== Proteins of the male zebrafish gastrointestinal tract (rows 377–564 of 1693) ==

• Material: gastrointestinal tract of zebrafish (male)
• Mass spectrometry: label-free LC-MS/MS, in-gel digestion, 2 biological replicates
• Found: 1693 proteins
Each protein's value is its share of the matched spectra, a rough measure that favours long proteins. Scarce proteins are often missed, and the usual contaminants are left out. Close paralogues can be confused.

Rank,Symbol,Protein name,Share (%),Detected in
377,anxa6,Annexin,0.059,2/2
378,eftud2,116 kDa U5 small nuclear ribonucleoprotein component,0.059,2/2
379,dspa,Desmoplakin-A,0.059,2/2
380,apoa4b.2,"Apolipoprotein A-IV b, tandem duplicate 2 isoform X1",0.059,2/2
381,atp5l,ATP synthase subunit g,0.059,2/2
382,atp2a1l,Calcium-transporting ATPase,0.058,2/2
383,stt3a,Dolichyl-diphosphooligosaccharide--protein glycosyltransferase subunit STT3A,0.058,2/2
384,hsdl2,Hydroxysteroid dehydrogenase-like protein 2,0.058,2/2
385,fas,Tumor necrosis factor receptor superfamily member 6,0.058,2/2
386,aldob,Fructose-bisphosphate aldolase B,0.058,2/2
387,asah1b,Acid ceramidase,0.057,2/2
388,gpia,Glucose-6-phosphate isomerase,0.057,2/2
389,LOC795897,Saxitoxin and tetrodotoxin-binding protein 2,0.057,2/2
390,sptbn5,"Spectrin beta chain, non-erythrocytic 5 isoform X1",0.057,2/2
391,nme2a,NME/NM23 nucleoside diphosphate kinase 2a isoform X1,0.057,2/2
392,acad11,Acyl-CoA dehydrogenase family member 11,0.057,2/2
393,uggt1,UDP-glucose ceramide glucosyltransferase-like 1,0.057,2/2
394,si:dkeyp-73b11.8,BPTI/Kunitz domain-containing protein precursor,0.057,2/2
395,cpa5,Carboxypeptidase A1,0.057,2/2
396,prkacaa,cAMP-dependent protein kinase catalytic subunit alpha,0.057,2/2
397,yars1,"Tyrosine--tRNA ligase, cytoplasmic",0.057,2/2
398,slc44a1a,Choline transporter-like protein,0.057,2/2
399,pls1,Plastin-1 isoform X1,0.057,2/2
400,ugdh,UDP-glucose 6-dehydrogenase,0.057,2/2
401,atp5pb,ATP synthase subunit b,0.057,2/2
402,mthfd1b,"C-1-tetrahydrofolate synthase, cytoplasmic",0.057,2/2
403,sympk,Symplekin,0.057,2/2
404,ndufs2,"NADH dehydrogenase [ubiquinone] iron-sulfur protein 2, mitochondrial",0.057,2/2
405,cd82a,Tetraspanin,0.056,2/2
406,cpo,Carboxypeptidase O,0.056,2/2
407,cyp27a2,"Sterol 26-hydroxylase, mitochondrial",0.056,2/2
408,ckmt1,"Creatine kinase U-type, mitochondrial",0.056,2/2
409,plxnb2a.1,Plexin B2,0.055,2/2
410,gstm.2,glutathione transferase,0.055,2/2
411,ahsg1,Fetuin-A,0.055,2/2
412,napsa,Napsin-A precursor,0.054,2/2
413,zzef1,Zinc finger ZZ-type and EF-hand domain-containing protein 1 isoform X1,0.054,2/2
414,adh8a,Alcohol dehydrogenase 8a,0.054,2/2
415,rplp2a,Large ribosomal subunit protein P2,0.054,2/2
416,eif3c,Eukaryotic translation initiation factor 3 subunit C,0.054,2/2
417,agrn,Agrin,0.054,2/2
418,LOC137496108,Endonuclease domain-containing 1 protein,0.054,2/2
419,ifit15,Interferon-induced protein with tetratricopeptide repeats 15,0.054,2/2
420,hspa9,"Stress-70 protein, mitochondrial",0.054,2/2
421,serpina7,Thyroxine-binding globulin,0.054,2/2
422,si:ch211-288g17.4,Si:ch211-288g17.4,0.054,2/2
423,enosf1,Mitochondrial enolase superfamily member 1,0.054,2/2
424,prdx2,Peroxiredoxin-1,0.054,2/2
425,rtn3,Reticulon,0.054,2/2
426,si:ch211-114n24.6,Tubulin alpha chain,0.053,2/2
427,myl9b,Myosin regulatory light polypeptide 9b,0.053,2/2
428,rpsa,Small ribosomal subunit protein uS2,0.053,2/2
429,myo6a,Unconventional myosin-VI,0.053,2/2
430,pds5a,Sister chromatid cohesion protein PDS5 homolog A,0.053,2/2
431,rps6,40S ribosomal protein S6,0.053,2/2
432,thoc2,THO complex subunit 2,0.053,2/2
433,porb,P450 (Cytochrome) oxidoreductase b isoform X1,0.053,2/2
434,plecb,Plectin isoform X1,0.053,2/2
435,cstf3,Cleavage stimulation factor subunit 3,0.053,2/2
436,epdl2,Ependymin,0.053,2/2
437,ogal,protein O-GlcNAcase,0.053,2/2
438,npepps,Aminopeptidase,0.053,2/2
439,pgam2,Phosphoglycerate mutase,0.053,2/2
440,tktb,transketolase,0.053,2/2
441,slc25a12,Calcium-binding mitochondrial carrier protein Aralar1,0.053,2/2
442,lta4h,Leukotriene A(4) hydrolase,0.053,2/2
443,dpp3,Dipeptidyl peptidase 3,0.053,2/2
444,psmb2,Proteasome subunit beta,0.053,2/2
445,heatr1,HEAT repeat-containing protein 1,0.053,2/2
446,idh2,Isocitrate dehydrogenase,0.052,2/2
447,hsd17b10,3-hydroxyacyl-CoA dehydrogenase type-2,0.052,2/2
448,ilf3,Interleukin enhancer-binding factor 3 homolog,0.052,2/2
449,plscr3b,Phospholipid scramblase,0.052,2/2
450,rpl10,Large ribosomal subunit protein uL16,0.052,2/2
451,slc25a3b,Solute carrier family 25 member 3,0.052,2/2
452,cct2,T-complex protein 1 subunit beta,0.051,2/2
453,cpa2,Carboxypeptidase A2 (Pancreatic),0.051,2/2
454,vars1,Valine--tRNA ligase,0.051,2/2
455,slc25a24,Mitochondrial adenyl nucleotide antiporter SLC25A24,0.051,2/2
456,fetub,Fetuin B,0.051,2/2
457,magoh,Protein mago nashi homolog,0.051,2/2
458,slc3a2a,Solute carrier family 3 member 2a,0.051,2/2
459,atp1a1a.4,Sodium/potassium-transporting ATPase subunit alpha,0.051,2/2
460,psmd13,26S proteasome non-ATPase regulatory subunit 13,0.05,2/2
461,glud1a,"Glutamate dehydrogenase 1, mitochondrial",0.05,2/2
462,vcla,Vinculin,0.049,2/2
463,cpda,Carboxypeptidase D isoform X1,0.049,2/2
464,cyp2p9,Cytochrome P450 2P9,0.049,2/2
465,si:dkey-102g19.3,Uncharacterized protein LOC566752 precursor,0.049,2/2
466,ldhbb,L-lactate dehydrogenase B-B chain,0.049,2/2
467,ddt,D-dopachrome decarboxylase,0.049,2/2
468,col18a1a,Collagen alpha-1(XVIII) chain,0.049,2/2
469,a2m2h,Alpha-2-macroglobulin,0.048,2/2
470,aldh2.1,aldehyde dehydrogenase (NAD(+)),0.048,2/2
471,hkdc1,Hexokinase-2,0.048,2/2
472,rbm8a,RNA-binding protein 8A,0.048,2/2
473,lxn,Latexin isoform X1,0.048,2/2
474,dnpep,Aspartyl aminopeptidase,0.048,2/2
475,ddc,Aromatic-L-amino-acid decarboxylase,0.048,2/2
476,jupa,Junction plakoglobin a,0.048,2/2
477,fmo5,Flavin-containing monooxygenase,0.048,2/2
478,rps18,Small ribosomal subunit protein uS13,0.048,2/2
479,fabp6,Gastrotropin,0.048,2/2
480,psmd2,26S proteasome non-ATPase regulatory subunit 2,0.048,2/2
481,cyp3a65,unspecific monooxygenase,0.048,2/2
482,hmgb2a,High mobility group protein B2,0.048,2/2
483,eif3l,Eukaryotic translation initiation factor 3 subunit L,0.047,2/2
484,eif4g1a,Eukaryotic translation initiation factor 4 gamma 1a isoform X1,0.046,2/2
485,cul4b,Cullin-4B,0.046,2/2
486,ctrb.2,chymotrypsin,0.046,2/2
487,hsd17b4,Peroxisomal multifunctional enzyme type 2,0.045,2/2
488,scn4ab,Sodium channel protein type 4 subunit alpha B,0.045,2/2
489,rps12,40S ribosomal protein S12,0.045,2/2
490,manba,Beta-mannosidase,0.045,2/2
491,zgc:114188,Small ribosomal subunit protein eS17,0.045,2/2
492,ndufs1,"NADH-ubiquinone oxidoreductase 75 kDa subunit, mitochondrial",0.045,2/2
493,psmd6,26S proteasome non-ATPase regulatory subunit 6,0.045,2/2
494,rps13,Small ribosomal subunit protein uS15,0.045,2/2
495,pecr,Peroxisomal trans-2-enoyl-CoA reductase,0.045,2/2
496,sord,Sorbitol dehydrogenase,0.045,2/2
497,LOC559107,Lactase,0.045,2/2
498,si:ch211-31o18.2,Novel protein,0.045,2/2
499,plscr3a,Phospholipid scramblase,0.045,2/2
500,anxa5b,Annexin,0.045,2/2
501,gsna,Gelsolin,0.045,2/2
502,vcp,Transitional endoplasmic reticulum ATPase,0.045,2/2
503,mars1,"Methionine--tRNA ligase, cytoplasmic",0.045,2/2
504,agla,Glycogen debranching enzyme isoform X2,0.045,2/2
505,zgc:162944,Uncharacterized protein LOC569993,0.045,2/2
506,pck2,phosphoenolpyruvate carboxykinase (GTP),0.045,2/2
507,trrap,Transformation/transcription domain-associated protein,0.045,2/2
508,myo1cb,Unconventional myosin-Ic,0.045,2/2
509,acadm,"Medium-chain specific acyl-CoA dehydrogenase, mitochondrial",0.045,2/2
510,LOC100007727,GTPase IMAP family member 8,0.045,2/2
511,gla,Alpha-galactosidase,0.045,1/2
512,dock5,Dedicator of cytokinesis 5,0.044,2/2
513,clca1,Calcium-activated chloride channel regulator 1 isoform X1,0.044,2/2
514,rpl17,Large ribosomal subunit protein uL22,0.044,2/2
515,got1,Aspartate aminotransferase,0.044,2/2
516,ap3b1a,AP-3 complex subunit beta-1 isoform X1,0.044,2/2
517,ada,Adenosine deaminase,0.044,2/2
518,si:dkey-16m19.1,Uncharacterized protein cusr,0.044,2/2
519,ahcyl1,S-adenosylhomocysteine hydrolase-like protein 1 isoform 1,0.044,2/2
520,rpl7,Large ribosomal subunit protein uL30,0.044,2/2
521,cyp3c3,Cytochrome P450 3C3 isoform X1,0.044,2/2
522,bhmt,Betaine--homocysteine S-methyltransferase 1,0.044,2/2
523,snrnp200,Activating signal cointegrator 1 complex subunit 3,0.044,2/2
524,si:ch211-106h4.4,MAM and LDL-receptor class A domain-containing protein 1,0.044,2/2
525,ilvbl,2-hydroxyacyl-CoA lyase 2,0.044,2/2
526,LOC100330485,Uncharacterized protein isoform X1,0.043,2/2
527,ap1g1,AP-1 complex subunit gamma,0.043,2/2
528,ggt1b,Glutathione hydrolase 1 proenzyme,0.042,2/2
529,srp72,Signal recognition particle subunit SRP72,0.042,2/2
530,ak2,"Adenylate kinase 2, mitochondrial",0.042,2/2
531,suclg2,Succinate--CoA ligase,0.042,2/2
532,anpeplb,Alanyl (Membrane) aminopeptidase-like b isoform X1,0.042,2/2
533,tap1,Antigen peptide transporter 1,0.042,2/2
534,LOC564237,Uncharacterized protein isoform X1,0.042,2/2
535,npm1b,Nucleophosmin,0.042,2/2
536,pithd1,PITH domain-containing protein 1,0.042,2/2
537,rps19,Small ribosomal subunit protein eS19,0.042,2/2
538,rpl8,Large ribosomal subunit protein uL2,0.042,2/2
539,rps3,DNA-(apurinic or apyrimidinic site) lyase,0.042,2/2
540,mon2,Protein MON2 homolog,0.042,2/2
541,pdcd6,Programmed cell death protein 6,0.041,2/2
542,zgc:77077,15-hydroxyprostaglandin dehydrogenase,0.041,2/2
543,wdr5,WD repeat-containing protein 5 isoform X1,0.041,2/2
544,ivd,"Isovaleryl-CoA dehydrogenase, mitochondrial",0.041,2/2
545,ehd2b,EH domain-containing protein 2b,0.041,2/2
546,pdia2,Protein disulfide-isomerase A2 isoform X1,0.041,2/2
547,actn1,Alpha-actinin-1 isoform X6,0.041,2/2
548,cst14b.1,Cystatin-B,0.041,2/2
549,enpp5,Ectonucleotide pyrophosphatase/phosphodiesterase 5,0.041,2/2
550,dhx9,RNA helicase,0.041,2/2
551,wu:fa98e09,Uncharacterized protein isoform X1,0.041,2/2
552,ugt5d1,UDP-glucuronosyltransferase,0.041,2/2
553,npsn,Metalloendopeptidase,0.041,2/2
554,pla2g7,Platelet-activating factor acetylhydrolase,0.041,2/2
555,gca,Uncharacterized protein LOC449543,0.041,2/2
556,dkc1,H/ACA ribonucleoprotein complex subunit DKC1,0.041,2/2
557,grhprb,Glyoxylate reductase/hydroxypyruvate reductase,0.041,2/2
558,tagln2,Transgelin,0.041,2/2
559,dhrs1,Dehydrogenase/reductase (SDR family) member 1,0.041,2/2
560,rpl14,Large ribosomal subunit protein eL14,0.041,2/2
561,ganaba,Uncharacterized protein isoform X1,0.041,2/2
562,cd82b,Tetraspanin,0.041,2/2
563,atp5po,"ATP synthase peripheral stalk subunit OSCP, mitochondrial",0.041,2/2
564,nop56,Nucleolar protein 56,0.041,2/2